Mus musculus Large ribosomal subunit protein uL16-like (Rpl10l)

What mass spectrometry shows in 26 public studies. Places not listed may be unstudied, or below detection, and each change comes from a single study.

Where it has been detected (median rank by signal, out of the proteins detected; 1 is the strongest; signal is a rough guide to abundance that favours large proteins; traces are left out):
* Th17 cells	#510 of 3100 (1 study)
* J774A.1 cells	#210 of 430 (1 study)
* colon (Mus musculus with Citrobacter rodentium)	#800 of 4700 (1 study)
* J774A.1 cells (Mus musculus with Mycobacterium smegmatis)	#240 of 430 (1 study)
* testis	#850 of 5200 (5 studies, 590 to 4000)
* embryonic stem cells	#940 of 5000 (9 studies, middle half 310 to 2300)
* Hoxb8-FL cells	#830 of 2600 (1 study)
* granulosa cells	#950 of 3200 (1 study)
* pluripotent stem cells	#1900 of 7000 (1 study)
* spermatogonia	#2400 of 5900 (2 studies, 310 to 4400)
* round spermatids	#3000 of 7000 (1 study)

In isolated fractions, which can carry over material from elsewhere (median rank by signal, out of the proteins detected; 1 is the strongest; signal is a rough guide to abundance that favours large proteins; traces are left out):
* testis, 80S ribosomes	#39 of 1400 (1 study)
* embryonic stem cells, chromatin	#680 of 6100 (2 studies, 620 to 750)
* tail tendon, high salt/SDS extract	#330 of 1100 (1 study)

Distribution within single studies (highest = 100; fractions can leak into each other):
* blastocyst 100, morula 58, 8-cell embryo 39, MII oocytes 29, down to 4-cell embryo 20

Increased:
* mouse oocytes and preimplantation embryos | 8-cell embryo vs 4-cell embryo | 2x (n=3)
* sorted male germ cells from mouse testis | early pachytene vs zygotene spermatocytes | 2.4x (n=3)

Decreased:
* epiblast-like cells differentiated for 48 h from mouse J1 embryonic stem cells vs naive mouse J1 embryonic stem cells cultured in 2i/LIF | epiblast-like cells (48 h differentiation) vs naive embryonic stem cells, both wild type | 5.7x (n=3)